Title: ube2nb, Ubiquitin-conjugating enzyme E2N-like in Danio rerio

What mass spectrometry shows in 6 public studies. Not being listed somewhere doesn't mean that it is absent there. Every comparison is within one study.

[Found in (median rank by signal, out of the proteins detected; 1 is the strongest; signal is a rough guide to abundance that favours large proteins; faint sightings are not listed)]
- PAC2 cells [rank 490 of 6400 (1 study)]
- testis [rank 260 of 1100 (1 study)]
- larva [rank 580 of 1300 (1 study)]
- eye [rank 1900 of 2700 (1 study)]
- liver [rank 3000 of 5200 (1 study)]

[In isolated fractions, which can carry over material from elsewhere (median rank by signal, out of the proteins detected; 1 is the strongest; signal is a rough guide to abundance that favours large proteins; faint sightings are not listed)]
- lens, cortex [rank 330 of 1600 (1 study)]
- lens, nucleus [rank 440 of 1500 (1 study)]